Title: UBE2D2 Ubiquitin-conjugating enzyme E2 D2 in Homo sapiens

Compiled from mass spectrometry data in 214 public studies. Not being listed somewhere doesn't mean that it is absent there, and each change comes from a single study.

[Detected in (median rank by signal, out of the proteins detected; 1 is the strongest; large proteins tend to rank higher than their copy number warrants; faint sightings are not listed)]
- OV81.2 cells — rank 140 of 7200 (1 study)
- MelJuSo cells — rank 190 of 6700 (1 study)
- lymphoma cell lines — rank 300 of 9100 (1 study)
- SK-N-BE(2)-C cells — rank 240 of 4700 (1 study)
- mature monocyte-derived dendritic cells — rank 320 of 3800 (1 study)
- monocyte-derived mature dendritic cells — rank 320 of 3900 (1 study)
- mature monocyte-derived dendritic cells (Homo sapiens with human herpesvirus 2) — rank 330 of 3800 (1 study)
- monocyte-derived mature dendritic cells (Homo sapiens with Human alphaherpesvirus 2) — rank 340 of 3900 (1 study)
- occipital cortex — rank 340 of 3800 (1 study)
- HEL cells — rank 420 of 5500 (1 study)
- kidney organoids — rank 370 of 3500 (1 study)
- trophectoderm-like cells — rank 620 of 8600 (1 study)
- NCI-H2030 cells — rank 480 of 5000 (1 study)
- monocyte-derived mature dendritic cells (Homo sapiens with Human alphaherpesvirus 1) — rank 440 of 3900 (1 study)
- BE(2)-C cells — rank 600 of 7400 (1 study)
- mature monocyte-derived dendritic cells (Homo sapiens with human herpesvirus 1) — rank 470 of 3800 (1 study)
- HMC3 cells — rank 750 of 8200 (1 study)
- OVCAR-8 cells — rank 650 of 6000 (1 study)
- cerebral cortex — rank 660 of 6100 (2 studies, 190 to 1100)
- HT-29 cells — rank 840 of 9400 (2 studies, 580 to 1100)
- JeKo-1 cells — rank 670 of 5500 (1 study)
- temporal lobe — rank 560 of 3800 (1 study)
- left ventricle — rank 740 of 5800 (2 studies, 680 to 790)
- induced pluripotent stem cells — rank 850 of 7700 (7 studies, 230 to 2500)
- OCI-AML2 cells — rank 550 of 2700 (1 study)
- LGG275 astrocytoma cells — rank 770 of 5300 (1 study)
- MV4-11 cells — rank 880 of 6700 (3 studies, 410 to 890)
- OV231 cells — rank 950 of 7200 (1 study)
- organotypic epidermis — rank 940 of 6700 (1 study)
- urinary bladder — rank 780 of 4600 (1 study)
- iPSC-derived endothelial cells — rank 1100 of 6700 (1 study)
- BT-474 cells — rank 1200 of 8000 (2 studies, 1100 to 1300)
- skeletal muscle — rank 680 of 2600 (8 studies, middle half 580 to 850)
- VCaP cells — rank 1100 of 7100 (1 study)
- SW1463 cells — rank 1300 of 8600 (1 study)
- THP-1 cells (Homo sapiens with Semliki Forest virus) — rank 980 of 4900 (1 study)
- HPDE cells — rank 720 of 2500 (1 study)
- MCF10A cells — rank 1200 of 7400 (3 studies, 410 to 3300)
- MIA PaCa-2 cells — rank 870 of 3600 (6 studies, 670 to 3800)
- lung microvascular endothelial cells — rank 990 of 4600 (1 study)
- appendix — rank 650 of 2000 (1 study)
- cardiac fibroblasts — rank 920 of 3900 (1 study)
- AMO-1 cells — rank 1100 of 5300 (1 study)
- AGS cells — rank 1100 of 5200 (2 studies, 740 to 1500)
- retina — rank 1000 of 4100 (2 studies, 800 to 1200)
- stem cell-derived islets — rank 1100 of 4700 (1 study)
- 293T cells — rank 1400 of 7600 (1 study)
- 293T cells (Homo sapiens with Severe acute respiratory syndrome coronavirus 2) — rank 1400 of 7600 (1 study)
- Caki-1 cells — rank 780 of 2200 (1 study)
- K562 cells — rank 1400 of 7300 (7 studies, 370 to 3900)
- motor cortex — rank 920 of 3000 (1 study)
- aortic smooth muscle cells — rank 1200 of 5300 (1 study)
- SH-SY5Y cells — rank 1500 of 7500 (7 studies, 370 to 6100)
- pheochromocytoma cells — rank 1000 of 3600 (1 study)
- HUVEC — rank 1600 of 8500 (3 studies, 780 to 3100)
- PEO1 cells — rank 1400 of 6300 (1 study)
- HPAF-II cells — rank 910 of 2700 (1 study)
- PNT1A cells — rank 1300 of 5300 (1 study)
- umbilical vein endothelial cells — rank 1300 of 5600 (2 studies, 1300 to 1400)
- lymph node — rank 810 of 2000 (1 study)
- dermal microvascular endothelial cells — rank 1500 of 6700 (2 studies, 720 to 2300)
- perirhinal cortex — rank 1300 of 4900 (1 study)
- PL45 cells — rank 940 of 2500 (1 study)
- high-grade glioma — rank 1300 of 4600 (1 study)
- frontal cortex — rank 1200 of 4100 (3 studies, 330 to 1300)
- Burkitt lymphoma tumor — rank 1300 of 4900 (1 study)
- ovary — rank 1200 of 3600 (2 studies, 860 to 1500)
- U251 cells — rank 1600 of 6600 (2 studies, 1500 to 1800)
- platelets — rank 1200 of 3800 (2 studies, 770 to 1700)
- melanoma — rank 1600 of 6100 (2 studies, 760 to 2400)
- LS1034 cells — rank 1800 of 7900 (1 study)
- CA1 region of hippocampus — rank 1500 of 5300 (1 study)
- DAOY cells — rank 1700 of 7000 (1 study)
- SU-DIPGXIII cells — rank 1000 of 2600 (1 study)
- induced neurons — rank 1800 of 7800 (2 studies, 1500 to 2100)
- CFPAC-1 cells — rank 980 of 2300 (1 study)
- brainstem — rank 1300 of 4000 (1 study)
- OVCAR-3 cells — rank 2000 of 8700 (2 studies, 1100 to 2800)
- myoblasts — rank 960 of 2000 (1 study)
- SNU-475 cells — rank 700 of 1000 (1 study)
- tumor pericytes — rank 1600 of 5600 (1 study)
- thyroid — rank 1000 of 2000 (2 studies, 820 to 1300)
- brain microvascular endothelial cells — rank 1600 of 4500 (4 studies, 990 to 1800)
- pancreatic stroma — rank 1700 of 5300 (1 study)
- A375 cells — rank 2000 of 7000 (4 studies, 1000 to 3100)
- vertebra — rank 1800 of 5700 (1 study)
- sensorimotor cortex — rank 1400 of 3200 (1 study)
- middle temporal gyrus — rank 1400 of 3200 (1 study)
- SeAx cells — rank 1400 of 3500 (1 study)
- skull — rank 1800 of 5100 (1 study)
- entorhinal cortex — rank 1700 of 4800 (1 study)
- 22Rv1 cells — rank 1800 of 5200 (3 studies, 720 to 2700)
- iPSC-derived astrocytes (Homo sapiens with JC polyomavirus) — rank 2200 of 7600 (1 study)
- hippocampus — rank 1800 of 5000 (2 studies, 1600 to 2000)
- iPSC-derived neurons — rank 2200 of 7500 (2 studies, 520 to 3900)
- cerebral organoids — rank 2200 of 7700 (2 studies, 1700 to 2700)
- Huh7 cells (Homo sapiens with Severe acute respiratory syndrome coronavirus 2) — rank 2300 of 7600 (1 study)
- exocrine pancreas parenchyma — rank 2000 of 5900 (1 study)
- Huh7 cells — rank 2300 of 7600 (5 studies, 780 to 5700)
- spleen — rank 1500 of 3200 (1 study)
- RKO cells — rank 2100 of 6300 (2 studies, 1500 to 2800)
- A431 cells — rank 2200 of 6200 (2 studies, 1800 to 2500)
- pancreatic neuroendocrine neoplasm — rank 2300 of 7000 (1 study)
- kidney tubular epithelial cells — rank 2700 of 9200 (1 study)
- HK-2 cells — rank 1900 of 4600 (2 studies, 1500 to 2300)
- A549 cells (Homo sapiens with Severe acute respiratory syndrome coronavirus 2) — rank 1900 of 4500 (1 study)
- pelvis — rank 2100 of 5400 (1 study)
- lung tumor — rank 2400 of 6800 (2 studies, 1100 to 3800)
- Hs 766T cells — rank 1500 of 2700 (1 study)
- A549 cells (Homo sapiens with Human adenovirus C serotype 5) — rank 2200 of 5600 (1 study)
- SW480 cells — rank 2600 of 7800 (2 studies, 740 to 4500)
- cancer cell lines — rank 2600 of 7300 (1 study)
- GSC456 glioblastoma stem cells — rank 2500 of 7000 (1 study)
- microglia — rank 2600 of 7200 (1 study)
- cortical organoids — rank 2200 of 5500 (2 studies, 1400 to 3100)
- Kasumi-1 cells — rank 1800 of 3600 (2 studies, 1200 to 2500)
- SW620 cells — rank 2100 of 4900 (2 studies, 740 to 3500)
- A549 cells (Homo sapiens with Influenza B virus) — rank 2200 of 5300 (1 study)
- lung endothelial cells — rank 2800 of 8500 (1 study)
- U-937 cells — rank 1800 of 3400 (2 studies, 1100 to 2500)
- EBC-1 cells — rank 2600 of 7100 (1 study)
- HAP1 cells — rank 2600 of 7100 (4 studies, 290 to 4300)
- HT-1080 cells — rank 2600 of 6600 (2 studies, 2500 to 2700)
- differentiated neurons — rank 1800 of 3200 (1 study)
- CD4+ T cells — rank 2900 of 7700 (1 study)
- neutrophils — rank 1900 of 3200 (1 study)
- aortic endothelial cells — rank 2600 of 6100 (2 studies, 2000 to 3300)
- bladder cancer cell lines — rank 2300 of 4900 (1 study)
- NB1 cells — rank 3100 of 8300 (2 studies, 1700 to 4400)
- CD8+ T cell clones — rank 1800 of 2800 (1 study)
- anus — rank 1700 of 2600 (1 study)
- blood outgrowth endothelial cells — rank 3200 of 8300 (1 study)
- neuroepithelial stem cells — rank 2000 of 3200 (1 study)
- MEL202 R625G-DEG cells — rank 3100 of 7900 (1 study)
- brain endothelial cells — rank 3200 of 8500 (1 study)
- Huh7 cells (Homo sapiens with SARS coronavirus) — rank 2800 of 6500 (1 study)
- prostate cancer cells — rank 3500 of 9600 (1 study)
- white matter — rank 2300 of 4000 (2 studies, 770 to 3700)
- BJ-5ta cells — rank 2900 of 6400 (1 study)
- KBM-7 cells — rank 3200 of 7500 (1 study)
- MCF7 and T47D cells — rank 3200 of 7400 (1 study)
- cardiac endothelial cells — rank 3500 of 8400 (1 study)
- kidney endothelial cells — rank 3500 of 8500 (1 study)
- SK-OV-3 cells — rank 2400 of 3900 (1 study)
- testis — rank 3000 of 5700 (1 study)
- Calu-3 cells (Homo sapiens with Severe acute respiratory syndrome coronavirus 2) — rank 3400 of 7500 (2 studies, 1800 to 5000)
- liver endothelial cells — rank 3600 of 8400 (1 study)
- kidney tubules — rank 2900 of 5000 (1 study)
- ChiPS4 cells — rank 2500 of 3900 (1 study)
- stem cell-derived cerebral organoids — rank 3100 of 5600 (1 study)
- NALM-6 cells — rank 3800 of 8100 (1 study)
- heart left ventricle — rank 3000 of 5300 (2 studies, 1700 to 4400)
- liver spheroids — rank 3200 of 5900 (1 study)
- BeWo b30 cells — rank 2700 of 4000 (1 study)
- pericytes (Homo sapiens with Human immunodeficiency virus 1 with Severe acute respiratory syndrome coronavirus 2) — rank 3600 of 6500 (1 study)
- pericytes — rank 3600 of 6500 (1 study)
- A549-ACE2 cells (Homo sapiens with Severe acute respiratory syndrome coronavirus 2) — rank 3200 of 5200 (1 study)
- 1BR3-hTERT cells — rank 3800 of 7400 (1 study)
- pericytes (Homo sapiens with Severe acute respiratory syndrome coronavirus 2) — rank 3600 of 6500 (1 study)
- prostate cancer organoids — rank 3800 of 7100 (1 study)
- Caco-2 cells — rank 3900 of 7400 (1 study)
- esophagus — rank 3600 of 6000 (1 study)
- Caco-2 cells (Homo sapiens with Severe acute respiratory syndrome coronavirus 2) — rank 4100 of 7400 (1 study)
- astrocytes (Homo sapiens with Severe acute respiratory syndrome coronavirus 2) — rank 3600 of 5600 (1 study)
- astrocytes — rank 3600 of 5600 (1 study)
- Huh7 cells (Homo sapiens with MERS coronavirus) — rank 4000 of 6900 (1 study)
- OECM-1 cells — rank 4000 of 6700 (1 study)
- astrocytes (Homo sapiens with Human immunodeficiency virus 1 with Severe acute respiratory syndrome coronavirus 2) — rank 3800 of 5600 (1 study)
- placenta barrier model — rank 4400 of 7200 (1 study)
- PSN1 cells — rank 4900 of 8900 (1 study)
- T47D cells — rank 4300 of 6900 (1 study)
- kidney tubulointerstitium — rank 4400 of 6800 (1 study)
- LM2 cells — rank 4600 of 7400 (1 study)
- iPSC-derived neuronal cells — rank 4900 of 7600 (1 study)
- MDA-MB-468 cells — rank 6700 of 11000 (1 study)
- LS180 cells — rank 7300 of 11000 (1 study)
- SK-MEL-28 cells — rank 7400 of 11000 (1 study)

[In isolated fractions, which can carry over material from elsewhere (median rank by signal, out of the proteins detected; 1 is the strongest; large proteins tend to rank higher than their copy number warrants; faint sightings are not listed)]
- LS1034 cells, culture medium — rank 520 of 5700 (1 study)
- amniotic fluid, extracellular vesicles — rank 560 of 4100 (2 studies, 290 to 830)
- SU-DHL-5 cells, chromatin — rank 550 of 3400 (1 study)
- lung, soluble fraction — rank 470 of 2300 (1 study)
- HEK293T cells, mitochondria — rank 610 of 2900 (1 study)
- WI-26 fibroblasts, culture medium — rank 570 of 2000 (1 study)
- HEK293 cells, cytosol — rank 840 of 3500 (1 study)
- Jurkat cells, extracellular vesicles — rank 950 of 3600 (1 study)

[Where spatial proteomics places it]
- cytosol — NCI-H1568 cells, NCI-H1975 cells, NCI-H2009 cells, NCI-H727 cells, A549 cells

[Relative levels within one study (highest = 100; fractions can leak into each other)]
- haematopoietic and lymphoid cancer cell lines 100, autonomic ganglia cancer cell lines 57, thyroid cancer cells 55, large intestine cancer cell lines 53, down to biliary tract cancer cell lines 20
- PH5CM-LTb1 cells 100, PH5CH-LTm cells 82, Huh-6 cells 76, PH5CH cells 75, down to Huh7 cells 38
- fractions of neural stem cells: whole 100, cytosol 74, nucleus 42
- K562 cells 100, NOMO-1 cells 63, MOLM-16 cells 48

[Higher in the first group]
- SARS-CoV-2 infection (24 h) vs mock [human Calu-3 cells]: 2.4x (n=3)
- subarachnoid hemorrhage vs control [cerebrospinal fluid from human patients]: 1.6x (n=4)
- serum starvation (0.01% FBS, 1 day) vs complete medium [proliferative early-passage human IMR90 lung fibroblasts]: 2.1x (n=3)
- hydrogen peroxide (2 h, lysed 24 h later) vs untreated [proliferative early-passage human IMR90 lung fibroblasts]: 2x (n=3)
- passage 0 vs day 17 of differentiation [human induced pluripotent stem cells differentiated into keratinocytes in culture]: 3.8x (n=5)
- differentiated vs undifferentiated, wild type [human SH-SY5Y neuroblastoma cells]: 1.5x (n=3)
- Semliki Forest virus infection vs mock [human THP-1 cells]: 1.5x (n=4)

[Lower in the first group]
- 6 Gy irradiation (48 h) vs untreated, in PBRM1 knockout cells [human 1BR3-hTERT immortalized fibroblasts]: 1.5x (n=2)
- paraquat (100 µM, 24 h) vs untreated [primary human brain microvascular endothelial cells]: 1.6x (n=3)
- MERS-CoV infection (24 h) vs mock [human Huh7 hepatoma cells]: 1.3x (n=3)
- Ngn2-induced neurons (18 days) vs hiPSCs [human hiPSC-derived Ngn2-induced neurons vs human hiPSCs]: 1.8x (n=2)
- day 13 of differentiation vs day 0 iPSCs [human Ff-I01 iPSCs differentiated into hepatocyte-like cells in 2D culture]: 1.6x (n=3)
- day 17 of differentiation vs day 0 iPSCs [human Ff-I01 iPSCs differentiated into hepatocyte-like cells in 2D culture]: 2.9x (n=2)
- palbociclib (7 days) vs DMSO, in serum-containing medium [human MDA-MB-231 breast cancer cells]: 1.4x (n=2)
- palbociclib (7 days) vs DMSO, serum-free medium for the last 24 h [human MDA-MB-231 breast cancer cells]: 1.3x (n=3)
- temozolomide for 6 days vs untreated [human U251 glioblastoma cells under continuous temozolomide treatment]: 1.6x (n=5)
- reconditioning with whole blood vs decellularized [tissue-engineered human veins]: 1.5x (n=15)

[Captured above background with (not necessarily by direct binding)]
- alkyne probe ABP865 pull-down vs DMSO [streptavidin pull-downs of probe-labelled HEK293 cell lysate]: quantified only in Probe ABP865 (n=3)
- STAT1-TurboID vs TurboID-GFP, both with IFN-α2 for 20 min [streptavidin pull-downs of biotinylated proteins from human MRC-5/hTERT lung fibroblasts expressing TurboID fusions]: 2.1x (n=3)
- ubiquitin bait vs empty beads [affinity enrichments from human SH-SY5Y cell extracts]: quantified only in Ub (n=3)
- pS65-ubiquitin bait vs empty beads [affinity enrichments from human SH-SY5Y cell extracts]: quantified only in pUb (n=3)
- non-hydrolyzable pS65-ubiquitin bait vs empty beads [affinity enrichments from human SH-SY5Y cell extracts]: quantified only in nh-pUb (n=3)

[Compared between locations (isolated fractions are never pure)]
- nucleus vs cytosol, resting cells [Homo sapiens CD4+ T cells]: 4x lower (n=3)
- membrane/organelle fraction vs cytosol, resting cells [Homo sapiens CD4+ T cells]: 1.8x lower (n=3)
- isolated cerebral vessels vs bulk cortical tissue [cortical brain tissue of healthy adult humans]: quantified only in Bulk tissue (n=4)
- nuclear fraction vs cytoplasmic fraction [Homo sapiens HEK293F cells]: 2.2x lower (n=4)
- nucleus vs whole cell input [human neural stem cells]: 2.3x lower (n=4)
- nucleus vs cytosol [human neural stem cells]: 1.8x lower (n=4)